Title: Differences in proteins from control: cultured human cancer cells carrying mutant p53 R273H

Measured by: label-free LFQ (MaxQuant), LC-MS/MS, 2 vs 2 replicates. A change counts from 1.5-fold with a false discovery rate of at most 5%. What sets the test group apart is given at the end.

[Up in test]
gene	protein	fold change	replicates agreeing
SOD2	Superoxide dismutase [Mn], mitochondrial	3.2-fold	2/2
GLIPR2	Golgi-associated plant pathogenesis-related protein 1	2.6-fold	2/2
MYL9	Myosin regulatory light polypeptide 9	2.6-fold	2/2
CREG1	Protein CREG1	2.6-fold	2/2
CYP1B1	Cytochrome P450 1B1	2.5-fold	2/2
CTSV	Cathepsin L2	2.4-fold	2/2
LGALS3	Galectin-3	2.4-fold	2/2
C17orf75	Protein Njmu-R1	2.3-fold	2/2
MARCKS	Myristoylated alanine-rich C-kinase substrate	2.3-fold	2/2
ADGRG2	Adhesion G-protein coupled receptor G2	2.3-fold	2/2
GM2A	Ganglioside GM2 activator	2.2-fold	2/2
HSDL1	Inactive hydroxysteroid dehydrogenase-like protein 1	2.1-fold	2/2
DPCD	Protein DPCD	2.1-fold	2/2
GJA1	Gap junction alpha-1 protein	2.1-fold	2/2
VPS8	Vacuolar protein sorting-associated protein 8 homolog	2-fold	2/2
ANXA1	Annexin A1	2-fold	2/2
GLB1	Beta-galactosidase	2-fold	2/2
TMEM41B	Transmembrane protein 41B	2-fold	2/2
MAN2B2	Epididymis-specific alpha-mannosidase	2-fold	2/2
ICAM1	Intercellular adhesion molecule 1	2-fold	2/2
NMES1	Normal mucosa of esophagus-specific gene 1 protein	2-fold	2/2
ALDH1B1	Aldehyde dehydrogenase X, mitochondrial	2-fold	2/2
NIPSNAP3A	Protein NipSnap homolog 3A	2-fold	2/2
PEDS1	Plasmanylethanolamine desaturase 1	2-fold	2/2
HMGA2	High mobility group protein HMGI-C	2-fold	2/2
ACP6	Lysophosphatidic acid phosphatase type 6	1.9-fold	2/2
MVP	Major vault protein	1.9-fold	2/2
SERPINH1	Serpin H1	1.8-fold	2/2
RAB27B	Ras-related protein Rab-27B	1.8-fold	2/2
TMUB2	Transmembrane and ubiquitin-like domain-containing protein 2	1.8-fold	2/2
MFGE8	Lactadherin	1.8-fold	2/2
AK3	GTP:AMP phosphotransferase AK3, mitochondrial	1.8-fold	2/2
YIF1A	Protein YIF1A	1.8-fold	2/2
PDLIM5	PDZ and LIM domain protein 5	1.8-fold	2/2
ATP13A3	Polyamine-transporting ATPase 13A3	1.8-fold	2/2
LIPA	Lysosomal acid lipase/cholesteryl ester hydrolase	1.8-fold	2/2
KYAT3	Kynurenine--oxoglutarate transaminase 3	1.8-fold	2/2
SP100	Nuclear autoantigen Sp-100	1.8-fold	2/2
CTBS	Di-N-acetylchitobiase	1.8-fold	2/2
EPS15	Epidermal growth factor receptor substrate 15	1.8-fold	2/2
CD70	CD70 antigen	1.8-fold	2/2
PSMB8	Proteasome subunit beta type-8	1.8-fold	2/2
PPL	Periplakin	1.7-fold	2/2
DERL2	Derlin-2	1.7-fold	2/2
RIDA	2-iminobutanoate/2-iminopropanoate deaminase	1.7-fold	2/2
NADK2	NAD kinase 2, mitochondrial	1.7-fold	2/2
STBD1	Starch-binding domain-containing protein 1	1.7-fold	2/2
IL18	Interleukin-18	1.7-fold	2/2
ETFDH	Electron transfer flavoprotein-ubiquinone oxidoreductase, mitochondrial	1.7-fold	2/2
LRRC1	Leucine-rich repeat-containing protein 1	1.7-fold	2/2
GDAP1	Ganglioside-induced differentiation-associated protein 1	1.7-fold	2/2
LXN	Latexin	1.7-fold	2/2
DNASE2	Deoxyribonuclease-2-alpha	1.7-fold	2/2
ANXA3	Annexin A3	1.7-fold	2/2
EHHADH	Peroxisomal bifunctional enzyme	1.7-fold	2/2
RPS6KA3	Ribosomal protein S6 kinase alpha-3	1.6-fold	2/2
GSTK1	Glutathione S-transferase kappa 1	1.6-fold	2/2
STX3	Syntaxin-3	1.6-fold	2/2
SEC31A	Protein transport protein Sec31A	1.6-fold	2/2
IGF1R	Insulin-like growth factor 1 receptor	1.6-fold	2/2
SYTL2	Synaptotagmin-like protein 2	1.6-fold	2/2
ESPL1	Separin	1.6-fold	2/2
ARF4	ADP-ribosylation factor 4	1.6-fold	2/2
SLC25A4	ADP/ATP translocase 1	1.6-fold	2/2
ERO1A	ERO1-like protein alpha	1.6-fold	2/2
TOR4A	Torsin-4A	1.6-fold	2/2
TMLHE	Trimethyllysine dioxygenase, mitochondrial	1.6-fold	2/2
LIMA1	LIM domain and actin-binding protein 1	1.6-fold	2/2
ALG6	Dolichyl pyrophosphate Man9GlcNAc2 alpha-1,3-glucosyltransferase	1.6-fold	2/2
LACTB2	Endoribonuclease LACTB2	1.6-fold	2/2
AGR2	Anterior gradient protein 2 homolog	1.6-fold	2/2
FLNA	Filamin-A	1.6-fold	2/2
HIF1AN	Hypoxia-inducible factor 1-alpha inhibitor	1.6-fold	2/2
BASP1	Brain acid soluble protein 1	1.6-fold	2/2
KRT19	Keratin, type I cytoskeletal 19	1.6-fold	2/2
CLIC4	Chloride intracellular channel protein 4	1.5-fold	2/2
MYPN	Myopalladin	1.5-fold	2/2
CTSB	Cathepsin B	1.5-fold	2/2
YBX3	Y-box-binding protein 3	1.5-fold	2/2
ZYX	Zyxin	1.5-fold	2/2
YIPF5	Protein YIPF5	1.5-fold	2/2
SCFD2	Sec1 family domain-containing protein 2	1.5-fold	2/2
SYAP1	Synapse-associated protein 1	1.5-fold	2/2
FLNB	Filamin-B	1.5-fold	2/2
VAT1	Synaptic vesicle membrane protein VAT-1 homolog	1.5-fold	2/2
GPRC5A	Retinoic acid-induced protein 3	1.5-fold	2/2
SNX9	Sorting nexin-9	1.5-fold	2/2
COPB2	Coatomer subunit beta'	1.5-fold	2/2
S100A6	Protein S100-A6	1.5-fold	2/2
GSTM3	Glutathione S-transferase Mu 3	1.5-fold	2/2
MISP	Mitotic interactor and substrate of PLK1	1.5-fold	2/2
CKMT1A	Creatine kinase U-type, mitochondrial	1.5-fold	2/2
COPB1	Coatomer subunit beta	1.5-fold	2/2
GOSR2	Golgi SNAP receptor complex member 2	1.5-fold	2/2
CHP1	Calcineurin B homologous protein 1	1.5-fold	2/2

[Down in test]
gene	protein	fold change	replicates agreeing
TP53	Cellular tumor antigen p53	8.5-fold	2/2
SQSTM1	Sequestosome-1	3.8-fold	2/2
HSPA13	Heat shock 70 kDa protein 13	3.7-fold	2/2
ZKSCAN7/ZNF892/ZNF286A/…	Zinc finger protein with KRAB and SCAN domains 7	3.5-fold	2/2
PRIM1	DNA primase small subunit	3.3-fold	2/2
RPIA	Ribose-5-phosphate isomerase	3.2-fold	2/2
NCEH1	Neutral cholesterol ester hydrolase 1	3.1-fold	2/2
GOLT1B	Vesicle transport protein GOT1B	3.1-fold	2/2
H1-4	Histone H1.4	2.6-fold	2/2
PPP3CA/PPP3CB	Protein phosphatase 3 catalytic subunit alpha	2.5-fold	2/2
ATF6B	Cyclic AMP-dependent transcription factor ATF-6 beta	2.4-fold	2/2
LBR	Delta(14)-sterol reductase LBR	2.4-fold	2/2
KIF20B	Kinesin-like protein KIF20B	2.4-fold	2/2
UAP1	UDP-N-acetylhexosamine pyrophosphorylase	2.4-fold	2/2
SLC20A1	Sodium-dependent phosphate transporter 1	2.3-fold	2/2
TMEM87A	Transmembrane protein 87A	2.2-fold	2/2
ITGA3	Integrin alpha-3	2-fold	2/2
ANPEP	Aminopeptidase N	2-fold	2/2
EPHB2	Ephrin type-B receptor 2	2-fold	2/2
TRPV2	Transient receptor potential cation channel subfamily V member 2	2-fold	2/2
TGOLN2	Trans-Golgi network integral membrane protein 2	2-fold	2/2
ARK2N	Protein ARK2N	2-fold	2/2
KDELR1/KDELR2	ER lumen protein-retaining receptor 1	1.9-fold	2/2
NUDT2	Bis(5'-nucleosyl)-tetraphosphatase [asymmetrical]	1.9-fold	2/2
LPCAT2	Lysophosphatidylcholine acyltransferase 2	1.9-fold	2/2
SOAT1	Sterol O-acyltransferase 1	1.9-fold	2/2
KCNMA1	Calcium-activated potassium channel subunit alpha-1	1.9-fold	2/2
PRIM2	DNA primase large subunit	1.9-fold	2/2
SPAG5	Sperm-associated antigen 5	1.9-fold	2/2
MED4	Mediator of RNA polymerase II transcription subunit 4	1.9-fold	2/2
CTNNB1	Catenin beta-1	1.9-fold	2/2
UBE2D2/UBE2D3	Ubiquitin-conjugating enzyme E2 D2	1.9-fold	2/2
CEP170	Centrosomal protein of 170 kDa	1.9-fold	2/2
TYMS	Thymidylate synthase	1.9-fold	2/2
C8orf33	UPF0488 protein C8orf33	1.9-fold	2/2
SLC26A2	Sulfate transporter	1.8-fold	2/2
MICOS10	MICOS complex subunit MIC10	1.8-fold	2/2
EEF1A2	Elongation factor 1-alpha 2	1.8-fold	2/2
STARD3NL	STARD3 N-terminal-like protein	1.8-fold	2/2
RPL37	Large ribosomal subunit protein eL37	1.8-fold	2/2
BIRC5	Baculoviral IAP repeat-containing protein 5	1.8-fold	2/2
PLAU	Urokinase-type plasminogen activator	1.8-fold	2/2
MCAM	Cell surface glycoprotein MUC18	1.8-fold	2/2
SRFBP1	Serum response factor-binding protein 1	1.8-fold	2/2
FAR1	Fatty acyl-CoA reductase 1	1.8-fold	2/2
GTF2H4	General transcription factor IIH subunit 4	1.7-fold	2/2
P3H3	Prolyl 3-hydroxylase 3	1.7-fold	2/2
FERMT2	Fermitin family homolog 2	1.7-fold	2/2
NT5E	5'-nucleotidase	1.7-fold	2/2
NCAPG	Condensin complex subunit 3	1.7-fold	2/2
GID8	Glucose-induced degradation protein 8 homolog	1.7-fold	2/2
CDKN2AIP	CDKN2A-interacting protein	1.7-fold	2/2
CDC20	Cell division cycle protein 20 homolog	1.7-fold	2/2
TSN	Translin	1.7-fold	2/2
LIG1	DNA ligase 1	1.7-fold	2/2
CIT	Citron Rho-interacting kinase	1.7-fold	2/2
ACADVL	Very long-chain specific acyl-CoA dehydrogenase, mitochondrial	1.7-fold	2/2
GTF2E1	General transcription factor IIE subunit 1	1.7-fold	2/2
UBE2C	Ubiquitin-conjugating enzyme E2 C	1.7-fold	2/2
ISYNA1	Inositol-3-phosphate synthase 1	1.7-fold	2/2
KMT2A	Histone-lysine N-methyltransferase 2A	1.7-fold	2/2
SLC29A1	Equilibrative nucleoside transporter 1	1.6-fold	2/2
CES1	Liver carboxylesterase 1	1.6-fold	2/2
POLD3	DNA polymerase delta subunit 3	1.6-fold	2/2
SAP130	Histone deacetylase complex subunit SAP130	1.6-fold	2/2
PHF6	PHD finger protein 6	1.6-fold	2/2
AGPAT1	1-acyl-sn-glycerol-3-phosphate acyltransferase alpha	1.6-fold	2/2
XPOT	Exportin-T	1.6-fold	2/2
GAA	Lysosomal alpha-glucosidase	1.6-fold	2/2
UHRF1	E3 ubiquitin-protein ligase UHRF1	1.6-fold	2/2
KIF20A	Kinesin-like protein KIF20A	1.6-fold	2/2
PPP4R3B	Serine/threonine-protein phosphatase 4 regulatory subunit 3B	1.6-fold	2/2
POLR1B	DNA-directed RNA polymerase I subunit RPA2	1.6-fold	2/2
KNSTRN	Small kinetochore-associated protein	1.6-fold	2/2
ECT2	Protein ECT2	1.6-fold	2/2
TOP2A	DNA topoisomerase 2-alpha	1.5-fold	2/2
RBM19	Probable RNA-binding protein 19	1.5-fold	2/2
CRYBG1	Beta/gamma crystallin domain-containing protein 1	1.5-fold	2/2
TCIRG1	V-type proton ATPase 116 kDa subunit a 3	1.5-fold	2/2
MICU2	Calcium uptake protein 2, mitochondrial	1.5-fold	2/2
PPIL4	Peptidyl-prolyl cis-trans isomerase-like 4	1.5-fold	2/2
AXL	Tyrosine-protein kinase receptor UFO	1.5-fold	2/2
MT1X/MT2A/MT1G/…	Metallothionein-1X	1.5-fold	2/2
FCF1	rRNA-processing protein FCF1 homolog	1.5-fold	2/2
MAP3K20	Mitogen-activated protein kinase kinase kinase 20	1.5-fold	2/2
TOMM34	Mitochondrial import receptor subunit TOM34	1.5-fold	2/2
SLC4A7	Sodium bicarbonate cotransporter 3	1.5-fold	2/2
LYRM7	Complex III assembly factor LYRM7	1.5-fold	2/2
NEDD4	E3 ubiquitin-protein ligase NEDD4	1.5-fold	2/2
THUMPD1	THUMP domain-containing protein 1	1.5-fold	2/2
CAV1	Caveolin-1	1.5-fold	2/2
HLTF	Helicase-like transcription factor	1.5-fold	2/2
STUB1	E3 ubiquitin-protein ligase CHIP	1.5-fold	2/2

The two groups: p53 and p62 double knockdown vs control shRNA. Human cancer cells carrying the p53 R273H mutant were depleted of both mutant p53 and p62/SQSTM1 with short hairpin RNAs and compared with cells carrying a control hairpin. Mutant p53 R273H cannot bind DNA normally but can gain new oncogenic activities. p62 is a ubiquitin-binding adaptor for autophagy and proteasomal degradation.

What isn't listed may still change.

p53 and SQSTM1 are the most strongly reduced proteins, confirming the double knockdown. Most other changes resemble those seen with p62 depletion alone, including increases in SOD2, cathepsin L2, galectin-3, ICAM1 and connexin 43. Both subunits of DNA primase, PRIM1 and PRIM2, are lower, as are the mitotic proteins KIF20B and UBE2C.